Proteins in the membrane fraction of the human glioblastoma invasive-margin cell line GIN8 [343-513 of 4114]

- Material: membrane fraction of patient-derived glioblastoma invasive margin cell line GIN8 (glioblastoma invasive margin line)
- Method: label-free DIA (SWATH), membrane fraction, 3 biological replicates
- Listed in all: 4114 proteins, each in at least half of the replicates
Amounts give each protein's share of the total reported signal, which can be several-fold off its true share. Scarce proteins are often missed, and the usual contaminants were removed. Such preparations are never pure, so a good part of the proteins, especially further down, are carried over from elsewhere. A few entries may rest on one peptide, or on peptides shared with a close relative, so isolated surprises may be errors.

| gene | description | abundance (ppm) | seen in | annotated in |
| --- | --- | --- | --- | --- |
| ARPC2 | Actin-related protein 2/3 complex subunit 2 | 550 | 3/3 | cytoplasm and cytoskeleton |
| XRCC6 | X-ray repair cross-complementing protein 6 | 550 | 3/3 | nucleus and chromosome |
| LMAN1 | Protein ERGIC-53 | 550 | 3/3 | endoplasmic reticulum and Golgi |
| GART | Trifunctional purine biosynthetic protein adenosine-3 | 550 | 3/3 |  |
| PDXK | Pyridoxal kinase | 550 | 3/3 | cytoplasm and cytosol |
| SHMT2 | Serine hydroxymethyltransferase, mitochondrial | 540 | 3/3 | mitochondrion and cytoplasm |
| SLC2A1 | Solute carrier family 2, facilitated glucose transporter member 1 | 540 | 3/3 | cell membrane and melanosome |
| FSCN1 | Fascin | 540 | 3/3 | cytoplasm and cytosol |
| TMED10 | Transmembrane emp24 domain-containing protein 10 | 540 | 3/3 | endoplasmic reticulum and Golgi |
| COL1A1 | Collagen alpha-1(I) chain | 540 | 3/3 | secreted and extracellular space |
| PTPA | Serine/threonine-protein phosphatase 2A activator | 540 | 3/3 | cytoplasm and nucleus |
| AHNAK2 | Protein AHNAK2 | 540 | 3/3 | nucleus |
| AHCYL1 | S-adenosylhomocysteine hydrolase-like protein 1 | 540 | 3/3 | endoplasmic reticulum and cytoplasm |
| H3-7 | Histone H3-7 | 540 | 3/3 | nucleus and chromosome |
| RTN3 | Reticulon-3 | 540 | 3/3 | endoplasmic reticulum and Golgi |
| MYOF | Myoferlin | 530 | 3/3 | cell membrane and nucleus |
| EEF1D | Elongation factor 1-delta | 530 | 3/3 | nucleus |
| FH | Fumarate hydratase, mitochondrial | 530 | 3/3 | mitochondrion and cytoplasm |
| SFPQ | Splicing factor, proline- and glutamine-rich | 530 | 3/3 | nucleus and cytoplasm |
| CAPZA2 | F-actin-capping protein subunit alpha-2 | 530 | 3/3 |  |
| LARP1 | La-related protein 1 | 530 | 3/3 | cytoplasm and cytoplasmic granule |
| YWHAB | 14-3-3 protein beta/alpha | 530 | 3/3 | cytoplasm and melanosome |
| NT5E | 5'-nucleotidase | 520 | 3/3 | cell membrane |
| CSE1L | Exportin-2 | 520 | 3/3 | cytoplasm and nucleus |
| TMED9 | Transmembrane emp24 domain-containing protein 9 | 520 | 3/3 | endoplasmic reticulum and Golgi |
| XRCC5 | X-ray repair cross-complementing protein 5 | 520 | 3/3 | nucleus and nucleolus |
| EEF1G | Elongation factor 1-gamma | 520 | 3/3 |  |
| SLC14A1 | Urea transporter 1 | 520 | 3/3 | cell membrane and basolateral cell membrane |
| WDR1 | WD repeat-containing protein 1 | 520 | 3/3 | cytoplasm and cytoskeleton |
| REEP5 | Receptor expression-enhancing protein 5 | 520 | 3/3 | endoplasmic reticulum and sarcoplasmic reticulum membrane |
| ATP5PB | ATP synthase peripheral stalk subunit b, mitochondrial | 520 | 3/3 | mitochondrion |
| DOCK7 | Dedicator of cytokinesis protein 7 | 520 | 3/3 | cell projection and axon |
| YWHAQ | 14-3-3 protein theta | 520 | 3/3 | cytoplasm |
| CBR1 | Carbonyl reductase [NADPH] 1 | 520 | 3/3 | cytoplasm |
| SH3BP4 | SH3 domain-binding protein 4 | 520 | 3/3 | membrane and clathrin-coated pit |
| RPL36A | Large ribosomal subunit protein eL42 | 510 | 3/3 | cytoplasm |
| VCP | Transitional endoplasmic reticulum ATPase | 510 | 3/3 | cytoplasm and cytosol |
| FDPS | Farnesyl pyrophosphate synthase | 510 | 3/3 | cytoplasm |
| ATP1B1 | Sodium/potassium-transporting ATPase subunit beta-1 | 510 | 3/3 | cell membrane and apical cell membrane |
| CCT3 | T-complex protein 1 subunit gamma | 500 | 3/3 | cytoplasm |
| KRAS | GTPase KRas | 500 | 3/3 | cell membrane and endomembrane system |
| GNS | N-acetylglucosamine-6-sulfatase | 500 | 3/3 | lysosome |
| DECR1 | 2,4-dienoyl-CoA reductase [(3E)-enoyl-CoA-producing], mitochondrial | 500 | 3/3 | mitochondrion |
| SLC16A1 | Monocarboxylate transporter 1 | 500 | 3/3 | cell membrane and basolateral cell membrane |
| PLOD3 | Multifunctional procollagen lysine hydroxylase and glycosyltransferase LH3 | 500 | 3/3 | rough endoplasmic reticulum and endoplasmic reticulum |
| PCBP1 | Poly(rC)-binding protein 1 | 500 | 3/3 | nucleus and cytoplasm |
| RRBP1 | Ribosome-binding protein 1 | 500 | 3/3 | endoplasmic reticulum |
| LASP1 | LIM and SH3 domain protein 1 | 490 | 3/3 | cytoplasm and cell cortex |
| THBS1 | Thrombospondin-1 | 490 | 3/3 | secreted and cell surface |
| PRDX6 | Peroxiredoxin-6 | 490 | 3/3 | cytoplasm and lysosome |
| CARS2 | Probable cysteine--tRNA ligase, mitochondrial | 490 | 3/3 | mitochondrion |
| HK1 | Hexokinase-1 | 490 | 3/3 | mitochondrion and cytoplasm |
| CCT4 | T-complex protein 1 subunit delta | 490 | 3/3 | cytoplasm and melanosome |
| CTNNA1 | Catenin alpha-1 | 480 | 3/3 | cytoplasm and cytoskeleton |
| ATP5MF | ATP synthase F(0) complex subunit f, mitochondrial | 480 | 3/3 | mitochondrion |
| CD59 | CD59 glycoprotein | 480 | 3/3 | cell membrane and secreted |
| UCHL1 | Ubiquitin carboxyl-terminal hydrolase isozyme L1 | 480 | 3/3 | cytoplasm and endoplasmic reticulum |
| ATP2A2 | Sarcoplasmic/endoplasmic reticulum calcium ATPase 2 | 480 | 3/3 | endoplasmic reticulum and sarcoplasmic reticulum membrane |
| NPTN | Neuroplastin | 480 | 3/3 | cell membrane and postsynaptic density |
| HMGB1 | High mobility group protein B1 | 480 | 3/3 | nucleus and chromosome |
| ANP32B | Acidic leucine-rich nuclear phosphoprotein 32 family member B | 480 | 3/3 | nucleus and cytoplasm |
| IQGAP1 | Ras GTPase-activating-like protein IQGAP1 | 480 | 3/3 | cell membrane and nucleus |
| NCL | Nucleolin | 470 | 3/3 | nucleus and nucleolus |
| RHOB | Rho-related GTP-binding protein RhoB | 470 | 3/3 | late endosome membrane and cell membrane |
| GSN | Gelsolin | 470 | 3/3 | cytoplasm and cytoskeleton |
| PRDX5 | Peroxiredoxin-5, mitochondrial | 470 | 3/3 | mitochondrion and cytoplasm |
| MAP1B | Microtubule-associated protein 1B | 470 | 3/3 | cytoplasm and cytoskeleton |
| HSD17B12 | Very-long-chain 3-oxoacyl-CoA reductase | 470 | 3/3 | endoplasmic reticulum |
| PTTG1IP | Pituitary tumor-transforming gene 1 protein-interacting protein | 470 | 3/3 | membrane and cytoplasm |
| PSMA4 | Proteasome subunit alpha type-4 | 460 | 3/3 | cytoplasm and nucleus |
| FLNC | Filamin-C | 460 | 3/3 | cytoplasm and membrane |
| SCCPDH | Saccharopine dehydrogenase-like oxidoreductase | 460 | 3/3 |  |
| CALD1 | Caldesmon | 460 | 3/3 | cytoplasm and cytoskeleton |
| DLST | Dihydrolipoyllysine-residue succinyltransferase component of 2-oxoglutarate dehydrogenase complex, mitochondrial | 460 | 3/3 | mitochondrion and nucleus |
| RAB8A | Ras-related protein Rab-8A | 460 | 3/3 | cell membrane and Golgi |
| SUMO2 | Small ubiquitin-related modifier 2 | 450 | 3/3 | nucleus and pml body |
| FKBP2 | Peptidyl-prolyl cis-trans isomerase FKBP2 | 450 | 3/3 | endoplasmic reticulum |
| ARPC4 | Actin-related protein 2/3 complex subunit 4 | 450 | 3/3 | cytoplasm and cytoskeleton |
| CAPRIN1 | Caprin-1 | 450 | 3/3 | cytoplasm and cytoplasmic ribonucleoprotein granule |
| LRP1 | Prolow-density lipoprotein receptor-related protein 1 | 450 | 3/3 | cell membrane and membrane |
| EIF4G1 | Eukaryotic translation initiation factor 4 gamma 1 | 450 | 3/3 | cytoplasm and nucleus |
| FXR1 | RNA-binding protein FXR1 | 440 | 3/3 | cytoplasm and cytoplasmic ribonucleoprotein granule |
| ECE1 | Endothelin-converting enzyme 1 | 440 | 3/3 | cell membrane |
| H1-5 | Histone H1.5 | 440 | 3/3 | nucleus and chromosome |
| RPL39/RPL39P5 | Large ribosomal subunit protein eL39 | 440 | 3/3 | cytoplasm |
| EMC1 | ER membrane protein complex subunit 1 | 440 | 3/3 | endoplasmic reticulum |
| GOT2 | Aspartate aminotransferase, mitochondrial | 440 | 3/3 | mitochondrion and cell membrane |
| SCARB2 | Lysosome membrane protein 2 | 440 | 3/3 | lysosome |
| TMCO1 | Calcium load-activated calcium channel | 440 | 3/3 | endoplasmic reticulum and Golgi |
| HSD17B10 | 3-hydroxyacyl-CoA dehydrogenase type-2 | 440 | 3/3 | mitochondrion |
| UQCRC1 | Cytochrome b-c1 complex subunit 1, mitochondrial | 440 | 3/3 | mitochondrion |
| POFUT1 | GDP-fucose protein O-fucosyltransferase 1 | 440 | 3/3 | endoplasmic reticulum |
| AKR1C3 | Aldo-keto reductase family 1 member C3 | 430 | 3/3 | cytoplasm |
| SLC7A1 | High affinity cationic amino acid transporter 1 | 430 | 3/3 | cell membrane |
| ILF2 | Interleukin enhancer-binding factor 2 | 430 | 3/3 | nucleus and nucleolus |
| CNN3 | Calponin-3 | 430 | 3/3 |  |
| CORO1C | Coronin-1C | 430 | 3/3 | cell membrane and cell projection |
| PCCA | Propionyl-CoA carboxylase alpha chain, mitochondrial | 420 | 3/3 | mitochondrion |
| DYNC1I2 | Cytoplasmic dynein 1 intermediate chain 2 | 420 | 3/3 | cytoplasm and cytoskeleton |
| KYNU | Kynureninase | 420 | 3/3 | cytoplasm and cytosol |
| UBE2V1 | Ubiquitin-conjugating enzyme E2 variant 1 | 420 | 3/3 | nucleus |
| UGGT1 | UDP-glucose:glycoprotein glucosyltransferase 1 | 420 | 3/3 | endoplasmic reticulum |
| PSMD8 | 26S proteasome non-ATPase regulatory subunit 8 | 420 | 3/3 |  |
| ERLIN2 | Erlin-2 | 420 | 3/3 | endoplasmic reticulum |
| HEXA | Beta-hexosaminidase subunit alpha | 420 | 3/3 | lysosome |
| LIN7C | Protein lin-7 homolog C | 420 | 3/3 | cell membrane and basolateral cell membrane |
| CTNNB1 | Catenin beta-1 | 420 | 3/3 | cytoplasm and nucleus |
| LRPPRC | Leucine-rich PPR motif-containing protein, mitochondrial | 410 | 3/3 | mitochondrion and nucleus |
| HDLBP | Vigilin | 410 | 3/3 | cytoplasm and nucleus |
| RRAS | Ras-related protein R-Ras | 410 | 3/3 | cell membrane |
| ABHD10 | Palmitoyl-protein thioesterase ABHD10, mitochondrial | 410 | 3/3 | mitochondrion |
| EPHX1 | Epoxide hydrolase 1 | 410 | 3/3 | microsome membrane and endoplasmic reticulum |
| DPYSL3 | Dihydropyrimidinase-related protein 3 | 410 | 3/3 | cytoplasm and cell projection |
| STT3A | Dolichyl-diphosphooligosaccharide--protein glycosyltransferase subunit STT3A | 410 | 3/3 | endoplasmic reticulum |
| RAB10 | Ras-related protein Rab-10 | 410 | 3/3 | cytoplasmic vesicle membrane and Golgi |
| ATP2B4 | Plasma membrane calcium-transporting ATPase 4 | 410 | 3/3 | cell membrane and cell projection |
| GLS | Glutaminase kidney isoform, mitochondrial | 410 | 3/3 | mitochondrion and cytoplasm |
| PTGES3 | Prostaglandin E synthase 3 | 410 | 3/3 | cytoplasm |
| SCRIB | Protein scribble homolog | 400 | 3/3 | cell membrane and cell junction |
| S100A11 | Protein S100-A11 | 400 | 3/3 | cytoplasm and nucleus |
| ACTR3 | Actin-related protein 3 | 400 | 3/3 | cytoplasm and cytoskeleton |
| ETFA | Electron transfer flavoprotein subunit alpha, mitochondrial | 400 | 3/3 | mitochondrion |
| MDH1 | Malate dehydrogenase, cytoplasmic | 400 | 3/3 | cytoplasm and cytosol |
| LMNA | Prelamin-A/C | 400 | 3/3 | nucleus and nucleoplasm |
| ACTR2 | Actin-related protein 2 | 400 | 3/3 | cytoplasm and cytoskeleton |
| PRKCA | Protein kinase C alpha type | 400 | 3/3 | cytoplasm and cell membrane |
| G6PD | Glucose-6-phosphate 1-dehydrogenase | 400 | 3/3 | cytoplasm and cytosol |
| HEXB | Beta-hexosaminidase subunit beta | 400 | 3/3 | lysosome and cytoplasmic vesicle |
| MYADM | Myeloid-associated differentiation marker | 400 | 3/3 | membrane |
| TSPAN3 | Tetraspanin-3 | 400 | 3/3 | membrane |
| PRKAR1A | cAMP-dependent protein kinase type I-alpha regulatory subunit | 390 | 3/3 | cell membrane |
| SRP14 | Signal recognition particle 14 kDa protein | 390 | 3/3 | cytoplasm |
| TSPO | Translocator protein | 390 | 3/3 | mitochondrion |
| NME1 | Nucleoside diphosphate kinase A | 390 | 3/3 | cytoplasm and nucleus |
| CCT8 | T-complex protein 1 subunit theta | 390 | 3/3 | cytoplasm and cytoskeleton |
| ACLY | ATP-citrate synthase | 390 | 3/3 | cytoplasm and cytosol |
| RAB27B | Ras-related protein Rab-27B | 390 | 3/3 | membrane and late endosome |
| TXNDC5 | Thioredoxin domain-containing protein 5 | 390 | 3/3 | endoplasmic reticulum |
| ALDH2 | Aldehyde dehydrogenase, mitochondrial | 390 | 3/3 | mitochondrion |
| AHCY | Adenosylhomocysteinase | 390 | 3/3 | cytoplasm and melanosome |
| STIP1 | Stress-induced-phosphoprotein 1 | 390 | 3/3 | cytoplasm and nucleus |
| NPC1 | NPC intracellular cholesterol transporter 1 | 390 | 3/3 | late endosome membrane and lysosome |
| UBA1 | Ubiquitin-like modifier-activating enzyme 1 | 380 | 3/3 | cytoplasm and mitochondrion |
| MTHFD1 | C-1-tetrahydrofolate synthase, cytoplasmic | 380 | 3/3 | cytoplasm |
| TLN1 | Talin-1 | 380 | 3/3 | cell projection and ruffle membrane |
| MYDGF | Myeloid-derived growth factor | 380 | 3/3 | secreted and endoplasmic reticulum |
| CLUH | Clustered mitochondria protein homolog | 380 | 3/3 | cytoplasm and cytoplasmic granule |
| CPNE3 | Copine-3 | 380 | 3/3 | nucleus and cytoplasm |
| FKBP3 | Peptidyl-prolyl cis-trans isomerase FKBP3 | 380 | 3/3 | nucleus |
| ARHGDIA | Rho GDP-dissociation inhibitor 1 | 380 | 3/3 | cytoplasm |
| FKBP9 | Peptidyl-prolyl cis-trans isomerase FKBP9 | 380 | 3/3 | endoplasmic reticulum |
| ARL6IP5 | PRA1 family protein 3 | 380 | 3/3 | endoplasmic reticulum and cell membrane |
| RPS29 | Small ribosomal subunit protein uS14 | 380 | 3/3 | cytoplasm and cytosol |
| ITGAV | Integrin alpha-V | 380 | 3/3 | cell membrane and cell junction |
| BZW2 | eIF5-mimic protein 1 | 380 | 3/3 | cytoplasm |
| FLOT2 | Flotillin-2 | 380 | 3/3 | cell membrane and membrane |
| RAB6A | Ras-related protein Rab-6A | 380 | 3/3 | Golgi and cytoplasmic vesicle |
| SDCBP | Syntenin-1 | 380 | 3/3 | cell junction and focal adhesion |
| CCT6A | T-complex protein 1 subunit zeta | 380 | 3/3 | cytoplasm |
| HARS2 | Histidine--tRNA ligase, mitochondrial | 370 | 3/3 | mitochondrion |
| ARPC5 | Actin-related protein 2/3 complex subunit 5 | 370 | 3/3 | cytoplasm and cytoskeleton |
| CNP | 2',3'-cyclic-nucleotide 3'-phosphodiesterase | 370 | 3/3 | membrane and melanosome |
| TPM1 | Tropomyosin alpha-1 chain | 370 | 3/3 | cytoplasm and cytoskeleton |
| AKR1A1 | Aldo-keto reductase family 1 member A1 | 370 | 3/3 | cytoplasm and cytosol |
| TMX3 | Protein disulfide-isomerase TMX3 | 370 | 3/3 | endoplasmic reticulum |
| TCP1 | T-complex protein 1 subunit alpha | 370 | 3/3 | cytoplasm and cytosol |
| HSD17B4 | Peroxisomal multifunctional enzyme type 2 | 370 | 3/3 | peroxisome |
| ACAT1 | Acetyl-CoA acetyltransferase, mitochondrial | 370 | 3/3 | mitochondrion |
| U2SURP | U2 snRNP-associated SURP motif-containing protein | 370 | 2/3 | nucleus |
| PRKDC | DNA-dependent protein kinase catalytic subunit | 370 | 3/3 | nucleus and nucleolus |
| RAB1B | Ras-related protein Rab-1B | 370 | 3/3 | cytoplasm and membrane |